## ansB (Glutaminase-asparaginase), Pseudomonas aeruginosa

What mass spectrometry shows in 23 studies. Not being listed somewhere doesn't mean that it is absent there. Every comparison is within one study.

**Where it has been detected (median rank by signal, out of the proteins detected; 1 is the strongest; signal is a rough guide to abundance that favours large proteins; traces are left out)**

• pellicle biofilm — #48 of 1800 (1 study)
• cultured cells — #140 of 2300 (18 studies, middle half 110 to 260)
• cultured cells (Pseudomonas aeruginosa with Pseudomonas phage WCHPA-P1) — #330 of 3400 (1 study)
• intracellular in epithelial cells (Pseudomonas aeruginosa with Homo sapiens) — #390 of 4200 (1 study)
• cultured cells (Pseudomonas aeruginosa with Pseudomonas phage phiKZ) — #520 of 3000 (2 studies, 470 to 560)
• cultured cells (Pseudomonas aeruginosa with Achromobacter xylosoxidans) — #500 of 840 (1 study)

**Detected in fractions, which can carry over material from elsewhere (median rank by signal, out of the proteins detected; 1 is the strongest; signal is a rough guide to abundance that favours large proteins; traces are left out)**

• cultured cells, culture medium — #54 of 470 (2 studies, 46 to 63)
• cultured cells, membranes — #270 of 3600 (1 study)
• cultured cells, soluble fraction — #600 of 2200 (1 study)

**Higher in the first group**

• hydrogen peroxide (2 h) vs untreated 2 h control, in Pseudomonas aeruginosa clinical isolate LESB58 grown in cation-adjusted Mueller-Hinton broth: 1.5× (n=4)

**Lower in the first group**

• carbenicillin (4 h) vs untreated 4 h control, in Pseudomonas aeruginosa clinical isolate LESB58 grown in cation-adjusted Mueller-Hinton broth: 2.8× (n=4)
• nutrient-replete growth vs 48 h nitrogen starvation, in Pseudomonas aeruginosa UCBPP-PA14 cells in MOPS minimal medium: 2.4× (n=4)